Proteome changes in wild-type Saccharomyces cerevisiae after 2 h of tunicamycin

Budding yeast in synthetic glucose medium were exposed to 5 µg/ml tunicamycin for 2 h and compared with samples taken just before treatment. Tunicamycin prevents N-linked glycosylation, so newly made secretory proteins misfold in the ER and activate the unfolded protein response.

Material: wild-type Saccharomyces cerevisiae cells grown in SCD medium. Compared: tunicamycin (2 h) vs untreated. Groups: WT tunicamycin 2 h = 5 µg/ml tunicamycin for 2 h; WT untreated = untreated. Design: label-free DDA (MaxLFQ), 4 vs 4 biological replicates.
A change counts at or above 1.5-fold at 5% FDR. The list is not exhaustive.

Of 3653 proteins compared, 112 were higher and 12 lower in “WT tunicamycin 2 h” than in “WT untreated”.

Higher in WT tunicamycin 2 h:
symbol	accession	description	factor	replicates_agreeing	q
STF2	P16965	ATPase-stabilizing factor 15 kDa protein	12×	4/4	0.002
PLB3	Q08108	Lysophospholipase 3	9.6×	4/4	0.002
YPS1	P32329	Aspartic proteinase 3	8.1×	4/4	2e-06
YHR138C	P38841	Uncharacterized protein YHR138C	8.1×	4/4	0.001
ECM38	Q05902	Glutathione hydrolase proenzyme	7.8×	4/4	0.004
CPR4	P25334	Peptidyl-prolyl cis-trans isomerase CPR4	7.2×	4/4	0.02
INO1	P11986	Inositol-3-phosphate synthase	5.1×	4/4	0.0004
SSE2	P32590	Heat shock protein homolog SSE2	5.1×	4/4	0.0002
ADD37	Q03233	Alpha1-proteinase inhibitor-degradation deficient protein 37	5×	4/4	4e-05
VID30	P53076	GID complex subunit 1	4.8×	4/4	0.006
TDA1	Q03533	Serine/threonine-protein kinase TDA1	4.8×	4/4	0.0003
RTC3	P38804	Restriction of telomere capping protein 3	4.6×	4/4	0.002
TPO4	Q12256	Polyamine transporter 4	4.3×	4/4	0.002
JEM1	P40358	DnaJ-like chaperone JEM1	4×	4/4	0.003
NCE103	P53615	Carbonic anhydrase	3.8×	4/4	0.002
YDL124W	Q07551	NADPH-dependent alpha-keto amide reductase	3.8×	4/4	3e-07
PMT3	P47190	Dolichyl-phosphate-mannose--protein mannosyltransferase 3	3.7×	4/4	0.004
SIL1	Q08199	Nucleotide exchange factor SIL1	3.5×	4/4	3e-05
HSP42	Q12329	Heat shock protein 42	3.5×	4/4	0.0002
CRH1	P53301	Congo red hypersensitive protein 1	3.4×	4/4	4e-05
YOR385W	Q08909	Uncharacterized protein YOR385W	3.3×	4/4	0.03
SCW10	Q04951	Probable family 17 glucosidase SCW10	3.3×	4/4	0.0002
ERO1	Q03103	Endoplasmic oxidoreductin-1	3.2×	4/4	5e-08
PMC1	P38929	Calcium-transporting ATPase 2	3.2×	4/4	0.005
TY2A-C	P25383	Transposon Ty2-C Gag polyprotein	3.2×	4/4	0.0001
TY2B-LR1	P0C2J3	Transposon Ty2-LR1 Gag-Pol polyprotein	3.1×	4/4	2e-08
MCD4	P36051	GPI ethanolamine phosphate transferase 1	3.1×	4/4	4e-06
HSP12	P22943	12 kDa heat shock protein	3×	4/4	0.005
YJR015W	P47090	Uncharacterized endoplasmic reticulum membrane protein YJR015W	3×	4/4	0.002
FLC1	Q08967	Flavin carrier protein 1	2.9×	4/4	0.007
DDR48	P18899	Stress protein DDR48	2.8×	4/4	0.0001
SCS3	P53012	Acyl-coenzyme A diphosphatase SCS3	2.8×	4/4	0.01
MPT5	P39016	Suppressor protein MPT5	2.8×	4/4	0.007
GDH2	P33327	NAD-specific glutamate dehydrogenase	2.8×	4/4	0.04
YKL091C	P33324	CRAL-TRIO domain-containing protein YKL091C	2.7×	4/4	0.01
COS1/COS4/COS3/…	P53822	Protein COS1	2.7×	4/4	4e-05
MUP1	P50276	High-affinity methionine permease	2.7×	4/4	0.002
SDS24	P38314	Protein SDS24	2.6×	4/4	0.03
ATG19	P35193	Autophagy-related protein 19	2.6×	4/4	0.05
ORM2	Q06144	Protein ORM2	2.6×	4/4	0.0002
GPC1	P48236	Glycerophosphocholine acyltransferase 1	2.6×	4/4	0.009
CWC25	P53854	Pre-mRNA-splicing factor CWC25	2.5×	4/4	0.01
HSL1	P34244	Probable serine/threonine-protein kinase HSL1	2.4×	4/4	0.01
HMX1	P32339	Heme-binding protein HMX1	2.4×	4/4	0.0009
KAR2	P16474	Endoplasmic reticulum chaperone BiP	2.4×	4/4	8e-07
YHR097C	P38809	Uncharacterized protein YHR097C	2.4×	4/4	0.008
CWP1	P28319	Cell wall protein CWP1	2.3×	4/4	0.004
YIL108W	P40483	Putative zinc metalloproteinase YIL108W	2.3×	4/4	0.0002
ECM30	Q06673	Protein ECM30	2.3×	3/3	0.01
AXL2	P38928	Axial budding pattern protein 2	2.3×	4/4	0.0001
THI20	Q08224	Hydroxymethylpyrimidine/phosphomethylpyrimidine kinase THI20	2.3×	4/4	0.006
GLK1	P17709	Glucokinase-1	2.3×	4/4	6e-05
DOG2	P38773	2-deoxyglucose-6-phosphate phosphatase 2	2.3×	4/4	7e-05
UIP3	P39547	ULP1-interacting protein 3	2.2×	4/4	0.01
CTS1	P29029	Endochitinase	2.2×	4/4	0.05
EUG1	P32474	Protein disulfide-isomerase EUG1	2.1×	4/4	4e-05
PST1	Q12355	Cell wall mannoprotein PST1	2.1×	4/4	0.002
PLB1	P39105	Lysophospholipase 1	2.1×	4/4	0.01
TOS1	P38288	Probable circularly permuted 1,3-beta-glucanase TOS1	2.1×	4/4	0.0002
VTC3	Q02725	Vacuolar transporter chaperone 3 complex subunit 3	2×	4/4	0.0008
YBR056W	P38081	Uncharacterized glycosyl hydrolase YBR056W	2×	4/4	0.0007
TY2B-C	P25384	Transposon Ty2-C Gag-Pol polyprotein	2×	4/4	0.001
MPD1	Q12404	Protein disulfide-isomerase MPD1	2×	4/4	4e-05
IMD2	P38697	Inosine-5'-monophosphate dehydrogenase 2	2×	4/4	7e-05
KHA1	P40309	K(+)/H(+) antiporter 1	2×	4/4	0.04
LHS1	P36016	Heat shock protein 70 homolog LHS1	2×	4/4	3e-05
PUN1	Q06991	Protein PUN1	1.9×	4/4	0.02
PRB1	P09232	Cerevisin	1.9×	4/4	5e-05
SIM1	P40472	Probable secreted beta-glucosidase SIM1	1.9×	4/4	0.01
CIS3	P47001	Cell wall mannoprotein CIS3	1.9×	3/3	0.007
PDI1	P17967	Protein disulfide-isomerase	1.9×	4/4	4e-06
GPD1	Q00055	Glycerol-3-phosphate dehydrogenase [NAD(+)] 1	1.9×	4/4	3e-05
GPP2	P40106	Glycerol-1-phosphate phosphohydrolase 2	1.8×	4/4	0.03
ECM21	P38167	Protein ECM21	1.8×	4/4	0.02
DFM1	Q12743	DER1-like family member protein 1	1.8×	4/4	0.002
ADH4	P10127	Alcohol dehydrogenase 4	1.8×	4/4	0.01
RCN2	Q12044	Regulator of calcineurin 2	1.8×	4/4	0.001
HSF1	P10961	Heat shock transcription factor	1.8×	4/4	0.006
CCW14	O13547	Covalently-linked cell wall protein 14	1.8×	4/4	0.05
TMA17	Q12513	Translation machinery-associated protein 17	1.8×	4/4	0.0003
CMK2	P22517	Calcium/calmodulin-dependent protein kinase II	1.7×	4/4	0.0003
ERV29	P53337	ER-derived vesicles protein ERV29	1.7×	4/4	0.0004
LCL2	Q08045	Long chronological lifespan protein 2	1.7×	4/4	0.007
PNC1	P53184	Nicotinamidase	1.7×	4/4	0.0003
OCH1	P31755	Initiation-specific alpha-1,6-mannosyltransferase	1.7×	4/4	0.002
URH1	Q04179	Uridine nucleosidase	1.6×	4/4	0.01
GSY2	P27472	Glycogen [starch] synthase isoform 2	1.6×	4/4	0.01
PBI2	P0CT04	Protease B inhibitor 2	1.6×	4/4	0.007
SWA2	Q06677	Auxilin-like clathrin uncoating factor SWA2	1.6×	4/4	0.01
YMR315W	Q04869	Uncharacterized protein YMR315W	1.6×	4/4	7e-05
YBR085C-A	O43137	Uncharacterized protein YBR085C-A	1.6×	4/4	0.01
YLR126C	Q12288	Putative glutamine amidotransferase YLR126C	1.6×	4/4	0.004
NUS1	Q12063	Dehydrodolichyl diphosphate synthase complex subunit NUS1	1.6×	4/4	0.0005
TSA1	P34760	Peroxiredoxin TSA1	1.6×	4/4	5e-05
TOS7	Q08157	Uncharacterized membrane protein TOS7	1.6×	4/4	0.0009
YNL208W	P40159	Uncharacterized protein YNL208W	1.6×	4/4	0.004
ADP1	P25371	Probable ATP-dependent permease	1.5×	4/4	0.02
FPR2	P32472	Peptidyl-prolyl cis-trans isomerase FPR2	1.5×	4/4	0.006
LSC2	P53312	Succinate--CoA ligase [ADP-forming] subunit beta, mitochondrial	1.5×	4/4	0.0003
SLT2	Q00772	Mitogen-activated protein kinase SLT2/MPK1	1.5×	4/4	0.01
HSP104	P31539	Heat shock protein 104	1.5×	4/4	0.0002
SET2	P46995	Histone-lysine N-methyltransferase, H3 lysine-36 specific	1.5×	4/4	0.04
HSP82	P02829	ATP-dependent molecular chaperone HSP82	1.5×	4/4	2e-05
ACB1	P31787	Acyl-CoA-binding protein	1.5×	4/4	0.0003

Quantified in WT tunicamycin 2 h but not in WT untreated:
gene	accession	description	replicates_detected
AMS1	P22855	Alpha-mannosidase	4/4
PRM5	P40476	Pheromone-regulated membrane protein 5	4/4
ICT1	Q12385	1-acylglycerol-3-phosphate O-acyltransferase ICT1	4/4
PRY2	P36110	Protein PRY2	4/4
SMF1	P38925	Manganese transporter SMF1	4/4
TY2B-DR2	Q03494	Transposon Ty2-DR2 Gag-Pol polyprotein	4/4
YOR289W	Q12012	Uncharacterized protein YOR289W	4/4
YPS3	Q12303	Aspartic proteinase yapsin-3	4/4

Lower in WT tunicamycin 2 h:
gene	accession	description	factor	replicates_agreeing	q
FCY2	P17064	Purine-cytosine permease FCY2	2.8×	4/4	0.001
GFD2	P25370	Good for full DBP5 activity protein 2	2.1×	4/4	0.02
CCW12	Q12127	Covalently-linked cell wall protein 12	1.9×	4/4	0.01
SLX9	P53251	Ribosome biogenesis protein SLX9	1.7×	4/4	0.01
TOD6	P34219	Transcriptional regulatory protein TOD6	1.7×	4/4	0.05
ITR1	P30605	Myo-inositol transporter 1	1.7×	4/4	0.001
YLF2	P38746	Obg-like ATPase homolog	1.6×	4/4	0.04
FAL1	Q12099	ATP-dependent RNA helicase FAL1	1.6×	4/4	0.04
ATO3	Q12359	Ammonia transport outward protein 3	1.6×	4/4	0.003
CYK3	Q07533	Cytokinesis protein 3	1.6×	4/4	0.01
FAF1	P40546	Protein FAF1	1.5×	4/4	0.04
BUD20	Q08004	Bud site selection protein 20	1.5×	4/4	0.0003

Many of the increased proteins reside in or act on the ER: the chaperone cofactors JEM1 and SIL1, the oxidoreductase ERO1, the mannosyltransferase PMT3, the GPI enzyme MCD4 and the peptidyl-prolyl isomerase CPR4. These are typical unfolded protein response targets. Decreases are few and modest.